Proteins co-purifying with ligase-deficient TRIM25-R54P versus a TRIM25-knockout control in human 293T cells 6 h after Sindbis virus infection

The RING-domain mutant TRIM25-R54P cannot ubiquitinate efficiently and is used to trap substrates of this E3 ligase. It was expressed from a doxycycline-inducible construct in TRIM25-knockout 293T cells, which were then infected with the alphavirus Sindbis for 6 hours. TRIM25 was immunoprecipitated from these cells and from infected unreconstituted knockout cells.

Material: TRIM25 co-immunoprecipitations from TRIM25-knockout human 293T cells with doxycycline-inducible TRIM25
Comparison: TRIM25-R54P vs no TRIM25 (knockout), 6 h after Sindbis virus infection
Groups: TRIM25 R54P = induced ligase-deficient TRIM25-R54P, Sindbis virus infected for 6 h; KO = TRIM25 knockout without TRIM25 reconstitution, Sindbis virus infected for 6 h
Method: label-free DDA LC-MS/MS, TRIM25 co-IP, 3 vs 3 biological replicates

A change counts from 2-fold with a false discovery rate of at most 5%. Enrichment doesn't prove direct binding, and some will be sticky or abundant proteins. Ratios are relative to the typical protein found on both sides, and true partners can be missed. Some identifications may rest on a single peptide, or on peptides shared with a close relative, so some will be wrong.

Of 799 proteins compared, 21 were enriched.

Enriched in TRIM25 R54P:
E3 ubiquitin/ISG15 ligase TRIM25 (TRIM25): 4400×, 3/3 agree, q=4e-05; Ras GTPase-activating protein-binding protein 2 (G3BP2): 440×, 3/3 agree, q=5e-05; Helicase MOV-10 (MOV10): 44×, 3/3 agree, q=0.01; Ras GTPase-activating protein-binding protein 1 (G3BP1): 27×, 3/3 agree, q=0.01; Nucleoside diphosphate kinase A (NME1): 19×, 3/3 agree, q=0.01; Histone H1.10 (H1-10): 17×, 3/3 agree, q=0.01; Large ribosomal subunit protein eL31 (RPL31): 16×, 3/3 agree, q=0.01; Large ribosomal subunit protein eL36 (RPL36): 15×, 3/3 agree, q=0.03; Zinc finger CCCH-type antiviral protein 1 (ZC3HAV1): 15×, 3/3 agree, q=0.02; Large ribosomal subunit protein uL11m (MRPL11): 14×, 3/3 agree, q=0.03; Regulator of nonsense transcripts 1 (UPF1): 13×, 3/3 agree, q=0.02; Large ribosomal subunit protein uL2 (RPL8): 13×, 3/3 agree, q=0.01.
Large ribosomal subunit protein uL3 (RPL3): 12×, 3/3 agree, q=0.04; Polyadenylate-binding protein 1 (PABPC1): 10×, 3/3 agree, q=0.04; Large ribosomal subunit protein eL14 (RPL14): 10×, 3/3 agree, q=0.01; Heterochromatin protein 1-binding protein 3 (HP1BP3): 9.7×, 3/3 agree, q=0.04; Polyadenylate-binding protein 4 (PABPC4): 9.2×, 3/3 agree, q=0.02; Large ribosomal subunit protein eL32 (RPL32): 7.4×, 3/3 agree, q=0.05; Large ribosomal subunit protein eL21 (RPL21): 7.3×, 3/3 agree, q=0.03; Large ribosomal subunit protein eL29 (RPL29): 7.3×, 3/3 agree, q=0.02; Large ribosomal subunit protein P2 (RPLP2): 6.8×, 3/3 agree, q=0.02.

G3BP2 is the most enriched partner after the bait, followed by the helicase MOV10, G3BP1, NME1, ZAP (ZC3HAV1), UPF1 and the poly(A)-binding proteins. Several large-subunit ribosomal proteins and the linker histone H1.10 are also enriched, which may reflect RNA- or chromatin-bridged co-purification.